# Vitis vinifera VIT_06s0004g02620 Phenylalanine ammonia-lyase [A5BPT8]

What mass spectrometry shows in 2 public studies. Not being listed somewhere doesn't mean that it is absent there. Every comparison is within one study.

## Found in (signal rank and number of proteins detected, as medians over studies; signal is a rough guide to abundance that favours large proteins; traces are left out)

berry mesocarp	#620 of 1400 (1 study)
leaf (Vitis vinifera with Grapevine red blotch virus)	#1300 of 3000 (1 study)
young leaf (Vitis vinifera with Grapevine red blotch virus)	#1500 of 2400 (1 study)
leaf	#1800 of 2900 (1 study)

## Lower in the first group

berry mesocarp of Niagara Rosada grapevine; veraison vs pre-veraison: quantified only in Pre-veraison (n=3)
berry mesocarp of Niagara Rosada grapevine; post-veraison vs pre-veraison: quantified only in Pre-veraison (n=3)